Homo sapiens Immunoglobulin-like domain-containing receptor 2 (ILDR2) [Q71H61]

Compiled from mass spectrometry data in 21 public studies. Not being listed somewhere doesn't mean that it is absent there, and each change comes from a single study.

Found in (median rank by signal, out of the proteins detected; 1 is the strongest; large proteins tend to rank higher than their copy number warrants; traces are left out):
- motor cortex; rank 1400 of 3000 (1 study)
- hippocampus; rank 2500 of 5300 (1 study)
- entorhinal cortex; rank 2400 of 4800 (1 study)
- prefrontal cortex; rank 3200 of 8500 (1 study)
- CA1 region of hippocampus; rank 2600 of 5300 (1 study)
- perirhinal cortex; rank 2800 of 4900 (1 study)
- cerebral cortex; rank 3100 of 5600 (1 study)
- temporal cortex; rank 3000 of 4800 (2 studies, 2900 to 3200)
- U2OS cells; rank 4000 of 8000 (1 study)
- iPSC-derived neural cells; rank 4600 of 8300 (1 study)
- iPSC-derived astrocytes (Homo sapiens with JC polyomavirus); rank 5200 of 7600 (1 study)
- D283 Med cells; rank 5900 of 9600 (1 study)

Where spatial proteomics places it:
- plasma membrane; U2OS cells

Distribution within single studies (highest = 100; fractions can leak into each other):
- fractions of neural stem cells: nucleus 100, whole 41, cytosol 28

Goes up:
- embryoid bodies differentiated from human hi12 iPSCs vs human hi12 induced pluripotent stem cells | embryoid bodies vs iPSCs | 2.2-fold (n=3)
- human ReNcell neural stem cells differentiated into neurons | day 3 vs day 0 of neuronal induction, 2D culture | 1.7-fold (n=2)
- human ReNcell neural stem cells differentiated into neurons | day 3 vs day 0 of neuronal induction, 3D culture | 2.8-fold (n=2)
- human ReNcell neural stem cells differentiated into neurons | day 8 vs day 0 of neuronal induction, 3D culture | 2.4-fold (n=2)
- human ReNcell neural stem cells differentiated into neurons | day 18 vs day 0 of neuronal induction, 3D culture | 2.3-fold (n=2)
- human U251 glioblastoma cells under continuous temozolomide treatment | temozolomide for 6 days vs untreated | quantified only in Day 6 (n=5)

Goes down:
- small extracellular vesicles from the supernatant of human iPSC-derived astrocytes | JC polyomavirus infection (day 21) vs mock infection | 1.7-fold (n=4)
- small extracellular vesicles from the supernatant of human iPSC-derived astrocytes | TNFα and IL-1β stimulation (14 days) vs unstimulated | 5.2-fold (n=5)

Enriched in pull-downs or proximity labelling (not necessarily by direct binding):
- streptavidin pull-downs from human A2780 ovarian cancer cells expressing mycBirA* | mycBirA*-Rab11a vs mycBirA* alone | quantified only in Rab11a (n=4)
- streptavidin pull-downs from human A2780 ovarian cancer cells expressing mycBirA* | mycBirA*-Rab25 vs mycBirA* alone | quantified only in Rab25 (n=4)
- BirA*-FLAG bait BioID streptavidin pull-downs from human Flp-In T-REx 293 cells | Kir2.1 wild-type BioID vs transmembrane control BioID | quantified only in Kir2.1 WT (n=3)
- BirA*-FLAG bait BioID streptavidin pull-downs from human Flp-In T-REx 293 cells | Kir2.1 Δ314-315 mutant BioID vs transmembrane control BioID | quantified only in Kir2.1 mutant (n=3)
- streptavidin pull-downs from patient-derived glioblastoma culture U3047MG | endocytosed biotinylated capture vs control capture, hypoxia | 8.1-fold (n=3)
- streptavidin pull-downs from patient-derived glioblastoma culture U3017MG | endocytosed biotinylated capture vs control capture, hypoxia | 9.3-fold (n=3)

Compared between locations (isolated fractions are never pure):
- extracellular vesicles from conditioned medium of human Jurkat cells | 100,000 g pellet vs 10,000 g pellet | 5.7-fold higher (n=3)
- human neural stem cells | nucleus vs whole cell input | 2.4-fold higher (n=4)
- human neural stem cells | nucleus vs cytosol | 3.5-fold higher (n=4)

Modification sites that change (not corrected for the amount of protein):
- S285 phosphorylation (Q71H61): human ML-1 cells | 10% serum (10 min) vs untreated | 11-fold higher (n=4)
- S340 phosphorylation (Q71H61): human DLD-1 cells | 10% serum (10 min) vs untreated | 5.9-fold lower (n=4)
- S352 phosphorylation (Q71H61): human DLD-1 cells | 10% serum (10 min) vs untreated | 8.6-fold higher (n=4)
- S352 phosphorylation (Q71H61): human ML-1 cells | 10% serum (10 min) vs untreated | 1.6-fold lower (n=4)
- S400 phosphorylation (Q71H61): human pluripotent stem cells differentiating into cerebral organoids | 4 days vs 0 min of differentiation | 8.2-fold higher (n=4)
- S400 phosphorylation (Q71H61): human pluripotent stem cells differentiating into cerebral organoids | 8 days vs 0 min of differentiation | 14-fold higher (n=4)
- S410 phosphorylation (Q71H61): human DLD-1 cells | 10% serum (10 min) vs untreated | 3.3-fold lower (n=4)
- S410 phosphorylation (Q71H61): human ML-1 cells | 10% serum (10 min) vs untreated | 7.8-fold lower (n=4)
- S426 phosphorylation (Q71H61): human ML-1 cells | 10% serum (10 min) vs untreated | 3.4-fold lower (n=4)
- S484 phosphorylation (Q71H61): human pluripotent stem cells differentiating into cerebral organoids | 4 days vs 0 min of differentiation | 5.6-fold higher (n=4)
- S484 phosphorylation (Q71H61): human pluripotent stem cells differentiating into cerebral organoids | 8 days vs 0 min of differentiation | 7-fold higher (n=4)
- S498 phosphorylation (Q71H61): human ML-1 cells | 10% serum (10 min) vs untreated | 1.6-fold lower (n=4)
- S547 phosphorylation (Q71H61): human pluripotent stem cells differentiating into cerebral organoids | 4 days vs 0 min of differentiation | 7.1-fold higher (n=4)
- S547 phosphorylation (Q71H61): human pluripotent stem cells differentiating into cerebral organoids | 8 days vs 0 min of differentiation | 9.5-fold higher (n=4)